## Eukaryotic translation initiation factor 4 gamma 1 (EIF4G1) in Chlorocebus sabaeus

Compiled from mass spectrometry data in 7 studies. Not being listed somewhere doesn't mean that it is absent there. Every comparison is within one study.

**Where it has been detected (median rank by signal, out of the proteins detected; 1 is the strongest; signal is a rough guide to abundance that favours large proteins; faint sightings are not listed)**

  Vero E6 cells — no. 94 of 5100 (2 studies, 94 to 95)
  COS-7 cells — no. 270 of 7900 (1 study)
  Vero E6 cells (Chlorocebus sabaeus with Severe acute respiratory syndrome coronavirus 2) — no. 390 of 2900 (6 studies, 94 to 550)